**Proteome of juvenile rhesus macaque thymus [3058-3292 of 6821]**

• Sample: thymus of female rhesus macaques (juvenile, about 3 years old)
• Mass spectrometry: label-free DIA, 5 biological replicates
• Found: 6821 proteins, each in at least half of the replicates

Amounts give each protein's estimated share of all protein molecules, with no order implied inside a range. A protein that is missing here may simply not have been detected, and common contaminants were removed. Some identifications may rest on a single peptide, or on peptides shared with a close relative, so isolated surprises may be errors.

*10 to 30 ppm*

| gene or accession | name |
| --- | --- |
| A0A0H4LDT8 | Immunglobulin light chain variable region |
| A0A1D5Q1T0 |  |
| A0A1D5Q4P4 |  |
| A0A1D5Q547 |  |
| A0A1D5Q761 |  |
| A0A1D5Q803 |  |
| A0A1D5QAC7 |  |
| A0A1D5QCQ2 |  |
| A0A1D5QDY6 |  |
| A0A1D5QED4 |  |
| A0A1D5QF55 |  |
| A0A1D5QNG0 |  |
| A0A1D5QUH2 |  |
| A0A1D5QW16 |  |
| A0A1D5QXU4 |  |
| A0A1D5R5B2 |  |
| A0A1D5RA11 |  |
| A0A1D5RAA7 |  |
| A0A1D5RAG9 |  |
| A0A1D5RFP2 |  |
| A0A1D5RJM4 |  |
| ABHD10 | Palmitoyl-protein thioesterase ABHD10, mitochondrial |
| ABHD12 | Lysophosphatidylserine lipase ABHD12 |
| ACAD10 | Acyl-CoA dehydrogenase family member 10 isoform b |
| ACOT9 | Acyl-CoA thioesterase 9 |
| ACSL3 | long-chain-fatty-acid--CoA ligase |
| ACSL4 | long-chain-fatty-acid--CoA ligase |
| ADPRH | ADP-ribosylhydrolase ARH1 |
| AHNAK2 | Protein AHNAK2 |
| AKAP8 | A-kinase anchoring protein 8 |
| ALDH3A2 | Aldehyde dehydrogenase |
| APOC2 | Apolipoprotein C-II |
| ARHGEF2 | Rho guanine nucleotide exchange factor 2 |
| ASMTL | N-acetylserotonin O-methyltransferase-like protein isoform 1 |
| ATP5MJ | ATP synthase membrane subunit j |
| ATP6V1C1 | V-type proton ATPase subunit C |
| AVEN | Apoptosis and caspase activation inhibitor |
| BCKDHB | 3-methyl-2-oxobutanoate dehydrogenase (2-methylpropanoyl-transferring) |
| BID | BH3-interacting domain death agonist |
| BLZF1 | Basic leucine zipper nuclear factor 1 |
| C14H11orf98 | Integrator complex subunit 5 |
| CARMIL2 | Capping protein, Arp2/3 and myosin-I linker protein 2 |
| CCDC9 | Coiled-coil domain containing 9 |
| CCDC93 | Coiled-coil domain-containing protein 93 |
| CD163 | Scavenger receptor cysteine-rich type 1 protein M130 |
| CD163L1 | CD163 molecule like 1 |
| CD63 | Tetraspanin |
| CEP135 | Centrosomal protein 135 |
| CLN6 | CLN6 transmembrane ER protein |
| CNOT11 | CCR4-NOT transcription complex subunit 11 |
| CNPY4 | Canopy FGF signaling regulator 4 |
| CRELD1 | protein disulfide-isomerase |
| CRYZ | Quinone oxidoreductase |
| CSNK1A1 | Casein kinase I isoform alpha |
| CSNK1G3 | non-specific serine/threonine protein kinase |
| CSNK2A2 | Casein kinase II subunit alpha |
| CSTF1 | Cleavage stimulation factor subunit 1 |
| CWC27 | Spliceosome-associated protein CWC27 homolog |
| D2HGDH | D-2-hydroxyglutarate dehydrogenase, mitochondrial |
| DCTN4 | Dynactin subunit 4 |
| DCUN1D1 | DCN1-like protein |
| DENND4C | DENN domain containing 4C |
| DHRS11 | Dehydrogenase/reductase SDR family member 11 |
| DLG1 | Disks large homolog 1 |
| DNTT | DNA nucleotidylexotransferase |
| DTNB | Dystrobrevin |
| E2F4 | E2F transcription factor 4 |
| EGK_00315 | MICOS complex subunit MIC10 |
| EGK_01003 | Glycogen debranching enzyme |
| EGK_02619 | Heat shock protein family A (Hsp70) member 12B |
| EGK_03476 | Inositol 1,4,5-trisphosphate receptor |
| EGK_03782 | Sulfite oxidase, mitochondrial |
| EGK_03827 | Prolow-density lipoprotein receptor-related protein 1 |
| EGK_04242 | Serine/threonine-protein kinase TAO3 |
| EGK_04344 | Acetoacetyl-CoA synthetase |
| EGK_05469 | Mannosyl-oligosaccharide glucosidase |
| EGK_06873 | Adrenal ferredoxin |
| EGK_06926 | Apolipoprotein A-IV |
| EGK_08613 | Carbonic anhydrase |
| EGK_08731 | Signal transducer and activator of transcription |
| EGK_09751 | Serpin B10 |
| EGK_11361 | Poly [ADP-ribose] polymerase |
| EGK_11856 | Methylcrotonoyl-CoA carboxylase subunit alpha, mitochondrial |
| EGK_12329 | Tryptase alpha-1 |
| EGK_15929 | Pyruvate dehydrogenase E1 component subunit alpha |
| EGK_18630 | Ig-like domain-containing protein |
| EGK_19345 | Protein scribble homolog |
| EGK_19734 | Small ribosomal subunit protein bS16m |
| EGK_19777 | ATP-dependent RNA helicase SUPV3L1, mitochondrial |
| EHHADH | Peroxisomal bifunctional enzyme |
| EIF2AK2 | Interferon-induced, double-stranded RNA-activated protein kinase |
| EIF2D | Eukaryotic translation initiation factor 2D |
| EPHX2 | Bifunctional epoxide hydrolase 2 |
| ERI3 | ERI1 exoribonuclease 3 |
| F6QUD5 |  |
| F6S3T8 |  |
| F6UMF0 |  |
| F6UQX2 |  |
| F6V343 |  |
| F6W8T6 |  |
| F6WCD0 |  |
| F6YUN7 |  |
| F6Z2X9 |  |
| F7BZB2 |  |
| F7C878 |  |
| F7DE36 |  |
| F7DTM2 |  |
| F7H376 |  |
| FABP3 | Fatty acid binding protein 3 |
| FAF1 | Fas associated factor 1 |
| FCGR3A | Low affinity immunoglobulin gamma Fc region receptor III-A |
| FECH | Ferrochelatase |
| FKBP15 | peptidylprolyl isomerase |
| FOXK1 | Forkhead box protein K1 |
| GHITM | Growth hormone-inducible transmembrane protein |
| GMEB1 | Glucocorticoid modulatory element-binding protein 1 isoform 1 |
| GNL2 | Nucleolar GTP-binding protein 2 |
| GRAP | GRB2-related adapter protein |
| GSDMD | Gasdermin D |
| GTF3C3 | General transcription factor 3C polypeptide 3 isoform 1 |
| GYS2 | Glycogen [starch] synthase |
| H9FPF5 |  |
| H9Z766 |  |
| HAAO | 3-hydroxyanthranilate 3,4-dioxygenase |
| HDAC6 | Protein deacetylase HDAC6 |
| HDGFL3 | HDGF like 3 |
| HDHD5 | Haloacid dehalogenase-like hydrolase domain-containing 5 |
| HK3 | Hexokinase-3 |
| HSBP1 | Heat shock factor-binding protein 1 |
| HSPA2 | Heat shock-related 70 kDa protein 2 |
| HTATIP2 | Protein arginine N-methyltransferase 3 |
| INTS11 | Integrator complex subunit 11 |
| IPO4 | Importin 4 |
| IRF3 | Interferon regulatory factor 3 |
| ITGB4 | Integrin beta |
| JAK1 | Tyrosine-protein kinase |
| KDM3B | Lysine-specific demethylase |
| KRTCAP2 | Dolichyl-diphosphooligosaccharide--protein glycosyltransferase subunit KCP2 |
| LETMD1 | LETM1 domain-containing protein 1 isoform 1 |
| LRRC20 | Leucine rich repeat containing 20 |
| LRRC40 | Leucine-rich repeat-containing protein 40 |
| LRRC57 | Leucine-rich repeat-containing protein 57 |
| LSS | Terpene cyclase/mutase family member |
| M6PR | Cation-dependent mannose-6-phosphate receptor |
| Mamu-DRB1 | MHC class II antigen |
| MAPK14 | Mitogen-activated protein kinase 14 |
| MARS2 | Methionine--tRNA ligase, mitochondrial |
| MB | Myoglobin |
| MCAT | Malonyl-CoA-acyl carrier protein transacylase, mitochondrial |
| METAP1 | Methionine aminopeptidase |
| MPI | Mannose-6-phosphate isomerase |
| MRPL13 | Large ribosomal subunit protein uL13m |
| MRPL17 | Large ribosomal subunit protein bL17m |
| MRPL28 | Large ribosomal subunit protein bL28m |
| MRPL37 | Large ribosomal subunit protein mL37 |
| MRPS11 | Small ribosomal subunit protein uS11m |
| MRPS18A | Large ribosomal subunit protein mL66 |
| MRPS27 | Small ribosomal subunit protein mS27 |
| MRPS34 | 28S ribosomal protein S34, mitochondrial |
| MRRF | Ribosome-recycling factor, mitochondrial |
| MYL1 | Myosin light chain 1/3, skeletal muscle isoform |
| NDUFAF3 | NADH dehydrogenase [ubiquinone] 1 alpha subcomplex assembly factor 3 |
| NHLRC2 | NHL repeat containing 2 |
| NIPBL | Nipped-B protein |
| NOLC1 | Nucleolar and coiled-body phosphoprotein 1 |
| NRBP1 | Nuclear receptor-binding protein |
| NUP85 | Nuclear pore complex protein Nup85 |
| PAOX | Peroxisomal N(1)-acetyl-spermine/spermidine oxidase |
| PCIF1 | mRNA (2'-O-methyladenosine-N(6)-)-methyltransferase |
| PCK2 | Phosphoenolpyruvate carboxykinase [GTP], mitochondrial |
| PDLIM4 | PDZ and LIM domain protein 4 |
| PEA15 | Astrocytic phosphoprotein PEA-15 |
| PEX11B | Peroxisomal biosis factor 11 beta |
| PEX14 | Peroxisomal membrane protein PEX14 |
| PIK3R1 | Phosphatidylinositol 3-kinase regulatory subunit alpha |
| PM20D2 | Xaa-Arg dipeptidase |
| POLR1D | DNA-directed RNA polymerases I and III subunit RPAC2 |
| POLR2K | DNA-directed RNA polymerases I, II, and III subunit RPABC4 |
| PPCS | Phosphopantothenate--cysteine ligase |
| PPP2R1B | Protein phosphatase 2 scaffold subunit Abeta |
| PPP6C | Serine/threonine-protein phosphatase |
| PRKCQ | Protein kinase C |
| PRKD2 | Serine/threonine-protein kinase |
| PSMG1 | Proteasome assembly chaperone 1 |
| PTGES2 | Prostaglandin E synthase 2 |
| PTGIS | Prostacyclin synthase |
| PTPN23 | Tyrosine-protein phosphatase non-receptor type 23 |
| PTPRZ1 | Receptor-type tyrosine-protein phosphatase zeta |
| PUM1 | Pumilio homolog 1 |
| PYCARD | Apoptosis-associated speck-like protein containing a CARD |
| RAB22A | RAB22A, member RAS onco family |
| RAB3GAP2 | RAB3 GTPase activating non-catalytic protein subunit 2 |
| REPS1 | RALBP1 associated Eps domain containing 1 |
| RHOH | Rho-related GTP-binding protein RhoH |
| RHOT2 | Mitochondrial Rho GTPase |
| RNF20 | E3 ubiquitin protein ligase |
| RNMTL1 | RNA methyltransferase-like protein 1 |
| RRAGC | Ras-related GTP-binding protein |
| RUFY1 | RUN and FYVE domain-containing protein 1 |
| SFXN3 | Sidoreflexin |
| SGPL1 | Sphingosine-1-phosphate lyase 1 |
| SIKE1 | Suppressor of IKBKE 1 |
| SLC25A18 | Mitochondrial glutamate carrier 2 |
| SLC44A2 | Choline transporter-like protein |
| SNTB1 | Beta-1-syntrophin |
| SNTB2 | Beta-2-syntrophin |
| SSBP2 | Single stranded DNA binding protein 2 |
| STAT2 | Signal transducer and activator of transcription |
| STXBP2 | Syntaxin binding protein 2 |
| SUPT6H | Transcription elongation factor SPT6 |
| SYK | Tyrosine-protein kinase |
| SYNGR1 | Synaptogyrin 1 |
| TBC1D13 | TBC1 domain family member 13 |
| TBC1D24 | N-acetylglucosamine-6-phosphate deacetylase |
| TBC1D5 | TBC1 domain family member 5 |
| THAP11 | THAP domain-containing protein 11 |
| TNXB | Tenascin XB |
| TOMM5 | Mitochondrial import receptor subunit TOM5 homolog isoform 1 |
| TRAPPC13 | Trafficking protein particle complex subunit 13 |
| TRIM24 | RING-type E3 ubiquitin transferase |
| TRIM29 | Tripartite motif-containing protein 29 |
| TRPM7 | Signal peptide peptidase-like 2A |
| TSC22D4 | TSC22 domain family member 4 |
| TTC9C | Tetratricopeptide repeat protein 9C |
| UBASH3A | Ubiquitin-associated and SH3 domain-containing protein A |
| UCHL3 | Ubiquitin carboxyl-terminal hydrolase |
| UMAD1 | UBAP1-MVB12-associated (UMA) domain containing 1 |
| UNC13D | Protein unc-13 homolog D |
| VPS13A | Vacuolar protein sorting 13 homolog A |
| VPS13C | Vacuolar protein sorting 13 homolog C |
| WDR91 | WD repeat-containing protein 91 |
| XAB2 | Pre-mRNA-splicing factor SYF1 |
| XRN1 | 5'-3' exoribonuclease 1 |
| YTHDF3 | YTH domain-containing family protein |
| ZNF22 | Zinc finger protein 22 |